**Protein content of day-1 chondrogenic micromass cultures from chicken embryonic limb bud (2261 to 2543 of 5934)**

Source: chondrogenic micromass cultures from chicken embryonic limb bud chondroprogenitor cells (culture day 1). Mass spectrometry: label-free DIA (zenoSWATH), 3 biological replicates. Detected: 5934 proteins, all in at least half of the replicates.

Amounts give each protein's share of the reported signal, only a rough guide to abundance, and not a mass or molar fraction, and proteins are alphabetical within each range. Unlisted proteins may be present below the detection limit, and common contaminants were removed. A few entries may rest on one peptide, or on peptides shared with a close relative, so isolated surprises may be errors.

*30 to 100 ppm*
- A0A1D5NXB5 – Zinc finger protein 462
- A0A1D5P6Q6 – TARBP2 subunit of RISC loading complex
- A0A1D5PSB4 – Uncharacterized protein
- A0A3Q2TS28 – Protein HGH1 homolog
- A0A3Q2TS63 – Alpha-1,3-mannosyl-glycoprotein 2-beta-N-acetylglucosaminyltransferase
- A0A3Q2TUG2 – Ecm29 proteasome adaptor and scaffold
- A0A3Q2U1W2 – Glutamine amidotransferase type-1 domain-containing protein
- A0A3Q2U4V7 – Carbohydrate sulfotransferase
- A0A3Q2U901 – XRCC1_N domain-containing protein
- A0A3Q3APC4 – Uncharacterized protein
- AARSD1 – AA_TRNA_LIGASE_II_ALA domain-containing protein
- ACAD8 – Uncharacterized protein
- ACBD3 – Uncharacterized protein
- ACLY – ATP-citrate synthase
- ADPRHL2 – Uncharacterized protein
- AFDN – Uncharacterized protein
- AGO1 – Protein argonaute-2
- AHNAK2 – PDZ domain-containing protein
- ALDH1L2 – 10-formyltetrahydrofolate dehydrogenase
- ALDH3A2 – Aldehyde dehydrogenase
- ALDH6 – Aldehyde dehydrogenase
- AP3M1 – AP-3 complex subunit mu-2
- ARHGAP5 – Uncharacterized protein
- ARID1A – ARID domain-containing protein
- B9D2 – RNase_PH domain-containing protein
- BCAP29 – Endoplasmic reticulum transmembrane protein
- BID – BH3-interacting domain death agonist
- brg1 – BRG1 protein
- C1H22orf23 – Uncharacterized protein
- C2H6orf52 – tRNA selenocysteine 1-associated protein 1
- C8H1orf123 – CXXC motif containing zinc binding protein
- CASK – Uncharacterized protein
- CASP6 – Caspase-6
- CCDC12 – Uncharacterized protein
- CCDC50 – Coiled-coil domain-containing protein 50
- CCDC90B – Uncharacterized protein
- CCDC93 – Coiled-coil domain-containing protein 93
- CDC42BPB – Non-specific serine/threonine protein kinase
- CDS2 – Phosphatidate cytidylyltransferase
- CEP131 – Uncharacterized protein
- CHAF1A – Chromatin assembly factor 1 subunit A
- CHD2 – DNA helicase
- CHMP2A – Charged multivesicular body protein 2a
- CHMP3 – Uncharacterized protein
- CLCC1 – Chloride channel CLIC-like protein 1
- CLNS1A – Chloride conductance regulatory protein ICln
- CMC1 – COX assembly mitochondrial protein
- CNOT9 – CCR4-NOT transcription complex subunit 9
- COLEC12 – Collectin-12
- COPS7A – PCI domain-containing protein
- CPSF7 – RRM domain-containing protein
- CPT1A – Carnitine O-palmitoyltransferase
- CRIP2 – Uncharacterized protein
- CRLF3 – Fibronectin type-III domain-containing protein
- CRMP3A – Collapsin response mediator protein-3A
- CRYZ – PKS_ER domain-containing protein
- CTPS1 – CTP synthase
- CTSB – Cathepsin B
- CUL5 – CULLIN_2 domain-containing protein
- CZH9orf64 – Queuosine salvage protein
- DBR1 – Lariat debranching enzyme
- DCLK1 – Uncharacterized protein
- DCUN1D4 – DCN1-like protein
- DHX29 – ATP-dependent RNA helicase DHX29
- DHX38 – RNA helicase
- DICER1 – Endoribonuclease Dicer
- DMAP1 – Uncharacterized protein
- DNAJC1 – Uncharacterized protein
- DNAJC13 – J domain-containing protein
- DNAJC17 – J domain-containing protein
- DNMT1 – DNA (cytosine-5)-methyltransferase
- DNMT3B – DNA (cytosine-5-)-methyltransferase
- DPP9 – Uncharacterized protein
- DYNLT1 – Uncharacterized protein
- E1C0V8 – Uncharacterized protein
- EBF3 – IPT/TIG domain-containing protein
- ECHDC2 – Uncharacterized protein
- EDC3 – Enhancer of mRNA-decapping protein 3
- EEA1 – Uncharacterized protein
- EEFSEC – Tr-type G domain-containing protein
- EFHD1 – EF hand-containing protein 1
- EIF2B3 – NTP_transferase domain-containing protein
- EMC3 – ER membrane protein complex subunit 3
- EMILIN3 – EMI domain-containing protein
- EPHA2 – Receptor protein-tyrosine kinase
- EPHX2 – AB hydrolase-1 domain-containing protein
- ERH – Enhancer of rudimentary homolog
- EXOC1 – Sec3-PIP2_bind domain-containing protein
- EXOSC1 – EXOSC1 domain-containing protein
- EXOSC10 – HRDC domain-containing protein
- EXOSC3 – Ribosomal RNA-processing protein 40
- EXOSC8 – Ribosomal RNA-processing protein 43
- FABP – Heart fatty acid binding protein
- FDFT1 – Squalene synthase
- FGD3 – Uncharacterized protein
- FNTA – Uncharacterized protein
- FRK – Tyrosine-protein kinase
- FRK – Tyrosine-protein kinase
- GALM – Aldose 1-epimerase
- GALNS – Chondroitinsulfatase
- GALNT2 – Polypeptide N-acetylgalactosaminyltransferase
- GCLC – Glutamate--cysteine ligase
- GJA1 – Gap junction protein
- GLS2 – Glutaminase
- GNPDA1 – Glucosamine-6-phosphate isomerase
- GNPDA2 – Glucosamine-6-phosphate isomerase
- GPHN – Domain E
- GRIPAP1 – Uncharacterized protein
- GTPBP1 – GTP-binding protein 1
- HCCS – Holocytochrome c-type synthase
- HECTD1 – HECT-type E3 ubiquitin transferase
- HIBADH – 3-hydroxyisobutyrate dehydrogenase
- HKDC1 – Hexokinase
- HOMER2 – WH1 domain-containing protein
- HSPA14 – Heat shock 70 kDa protein 14
- IGBP1 – Uncharacterized protein
- IKBKAP – Elongator complex protein 1
- INPP5A – Inositol-polyphosphate 5-phosphatase
- Itga5 – Integrin alpha 5
- ITGAV – Integrin alpha-V
- IVD – Butyryl-CoA dehydrogenase
- JMJD6 – Bifunctional arginine demethylase and lysyl-hydroxylase JMJD6
- KIAA1429 – VIR_N domain-containing protein
- L7NTD0 – Homeobox C11
- LAMC1 – Uncharacterized protein
- LARP4 – HTH La-type RNA-binding domain-containing protein
- LARP7 – La ribonucleoprotein domain family member 7
- LCMT1 – [Phosphatase 2A protein]-leucine-carboxy methyltransferase 1
- LEMD3 – LEM domain-containing protein
- LEPR – Uncharacterized protein
- LMO7 – Uncharacterized protein
- LMOD1 – WH2 domain-containing protein
- LOC100857637 – TLE family member 1, transcriptional corepressor
- LOC100858664 – Glyoxylate reductase/hydroxypyruvate reductase
- LOC101748851 – Serine/threonine-protein phosphatase
- LOC107054982 – SP-RING-type domain-containing protein
- LOC427439 – Nipped-B protein
- LOC768709 – CMD domain-containing protein
- LPCAT1 – Uncharacterized protein
- LRSAM1 – Uncharacterized protein
- LSG1 – Large subunit GTPase 1 homolog
- LUZP1 – Uncharacterized protein
- MAD2L1 – HORMA domain-containing protein
- MAN2A1 – Alpha-mannosidase
- MAP1LC3B – Uncharacterized protein
- MAP4K5 – Mitogen-activated protein kinase kinase kinase kinase 5
- MARC1 – MOSC domain-containing protein
- MARK1 – Non-specific serine/threonine protein kinase
- MCRIP1 – Mapk-regulated corepressor-interacting protein 1
- MED17 – Mediator of RNA polymerase II transcription subunit 17
- MFAP1 – Microfibrillar-associated protein 1
- MIPEP – Peptidase_M3 domain-containing protein
- MKI67 – FHA domain-containing protein
- MMP15 – ZnMc domain-containing protein
- MON2 – Protein MON2 homolog
- MORC4 – CW-type domain-containing protein
- MRPL1 – Uncharacterized protein
- MRPL48 – Ribosomal_S10 domain-containing protein
- MRPS21 – Uncharacterized protein
- MRPS7 – 28S ribosomal protein S7, mitochondrial
- MSI2 – Uncharacterized protein
- MTA2 – Uncharacterized protein
- MTIF2 – Tr-type G domain-containing protein
- MYDGF – Uncharacterized protein
- MYO5A – Unconventional myosin-Va
- NCOA5 – RRM domain-containing protein
- ND4 – NADH-ubiquinone oxidoreductase chain 4
- NDUFB1 – Complex I-MNLL
- NDUFB7 – Complex I-B18
- NDUFS6 – zf-CHCC domain-containing protein
- NELFB – Uncharacterized protein
- NELFCD – Uncharacterized protein
- NELFE – Negative elongation factor E
- NFYC – Histone domain-containing protein
- NKTR – PPIase cyclophilin-type domain-containing protein
- NPLOC4 – MPN domain-containing protein
- NT5C3B – 5'-nucleotidase
- NT5DC1 – Uncharacterized protein
- NUDT3 – Nudix hydrolase domain-containing protein
- NUP50 – RanBD1 domain-containing protein
- O42417 – Serine protease
- PAK1IP1 – p21-activated protein kinase-interacting protein 1-like
- PARD6B – PAR6B
- PARG – Poly(ADP-ribose) glycohydrolase
- PARN – Poly(A)-specific ribonuclease PARN
- PBK – Protein kinase domain-containing protein
- PC – Lipoyl-binding domain-containing protein
- PCID2 – PCI domain-containing protein
- PCM1 – Pericentriolar material 1 protein
- PCMT1 – Protein-L-isoaspartate O-methyltransferase
- PCYOX1L – Prenylcys_lyase domain-containing protein
- PDE6D – Retinal rod rhodopsin-sensitive cGMP 3',5'-cyclic phosphodiesterase subunit delta
- PGPEP1 – Pyroglutamyl-peptidase I
- PICALM – ENTH domain-containing protein
- PIGS – Uncharacterized protein
- PIGT – Uncharacterized protein
- POLR1B – DNA-directed RNA polymerase subunit beta
- PPA2 – Inorganic diphosphatase
- PPFIA1 – Uncharacterized protein
- PPM1A – Protein-serine/threonine phosphatase
- PPM1B – Protein-serine/threonine phosphatase
- PPP1R9B – Uncharacterized protein
- PPP2R5E – Serine/threonine protein phosphatase 2A regulatory subunit
- PPP6R3 – Serine/threonine-protein phosphatase 6 regulatory subunit 3
- PTGES2 – Microsomal prostaglandin E synthase 2
- PTP4A2 – TYR_PHOSPHATASE_2 domain-containing protein
- PTPRA – Protein-tyrosine-phosphatase
- PUDP – Uncharacterized protein
- PURA – Uncharacterized protein
- Q0MRC6 – Porcupine C
- Q6SVA7 – DMRT1 isoform d
- Q7LZ18 – Fibronectin receptor alpha chain
- Q90576 – 450 kDa protein
- R4GG44 – Leucine rich repeat, Ig-like and transmembrane domains 3
- RAB30 – Uncharacterized protein
- RAB41 – Uncharacterized protein
- RALB – Small monomeric GTPase
- RBBP5 – WD_REPEATS_REGION domain-containing protein
- RBM7 – RRM domain-containing protein
- RCJMB04_12d24 – WD_REPEATS_REGION domain-containing protein
- RCJMB04_25m5 – Large neutral amino acids transporter small subunit 1
- RCJMB04_4b7 – PABS domain-containing protein
- RHOT2 – Mitochondrial Rho GTPase
- RNASEK – Uncharacterized protein
- RNF2 – E3 ubiquitin-protein ligase RING2
- ROR2 – Receptor tyrosine kinase-like orphan receptor 2
- RPF1 – Brix domain-containing protein
- RPRD1A – Regulation of nuclear pre-mRNA domain-containing protein 1A
- RPS19BP1 – 40S ribosomal protein S19-binding protein 1
- RXRA – Uncharacterized protein
- SCRN1 – Uncharacterized protein
- SEH1L – Uncharacterized protein
- SFSWAP – Uncharacterized protein
- SH3GLB1 – Endophilin-B1
- SH3PXD2A – Uncharacterized protein
- SLC25A17 – Uncharacterized protein
- SLC2A1 – Solute carrier family 2, facilitated glucose transporter member 1
- SLC37A4 – MFS domain-containing protein
- SMARCC2 – Uncharacterized protein
- SPAG9 – Uncharacterized protein
- SPARC – Osteonectin
- SPR – Sepiapterin reductase
- SRSF6 – Uncharacterized protein
- STAG1 – SCD domain-containing protein
- STK26 – Protein kinase domain-containing protein
- STRN – WD_REPEATS_REGION domain-containing protein
- STX7 – t-SNARE coiled-coil homology domain-containing protein
- SUPT4H1 – Spt4 domain-containing protein
- TACC3 – TACC_C domain-containing protein
- TGFB2 – Transforming growth factor beta
- TMEM126A – Uncharacterized protein
- TMEM209 – Transmembrane protein 209
- TMX2 – Thioredoxin domain-containing protein
- TMX4 – Thioredoxin domain-containing protein
- TNS1 – Uncharacterized protein
- TNS2 – Uncharacterized protein
- TOM1L2 – Uncharacterized protein
- TP53RK – Non-specific serine/threonine protein kinase
- TPD52 – Uncharacterized protein
- TPP1 – Tripeptidyl aminopeptidase
- TRIM7.2 – Tripartite motif protein 7
- TRMT6 – tRNA (adenine(58)-N(1))-methyltransferase non-catalytic subunit TRM6
- TSSC1 – WD_REPEATS_REGION domain-containing protein
- TSTA3 – GDP-4-keto-6-deoxy-D-mannose-3,5-epimerase-4-reductase
- TUBGCP3 – Gamma-tubulin complex component
- TXNL4A – Thioredoxin-like protein
- UBA5 – UFM1-activating enzyme
- UBE2V2 – Ubiquitin-conjugating enzyme E2 variant 2
- UBR5 – Uncharacterized protein
- USP47 – Ubiquitin carboxyl-terminal hydrolase 47
- UTP20 – DRIM domain-containing protein
- VPS11 – Vacuolar protein sorting-associated protein 11 homolog
- WAPL – WAPL domain-containing protein
- WASF2 – Wiskott-Aldrich syndrome protein family member
- WASL – Uncharacterized protein
- WBSCR22 – 18S rRNA (guanine-N(7))-methyltransferase
- WDR75 – Uncharacterized protein
- WDR91 – WD repeat-containing protein 91
- WRB – Guided entry of tail-anchored proteins factor 1
- XXYLT1 – Uncharacterized protein
- ZFR2 – DZF domain-containing protein
- ZNF512 – Uncharacterized protein
- ZW10 – Uncharacterized protein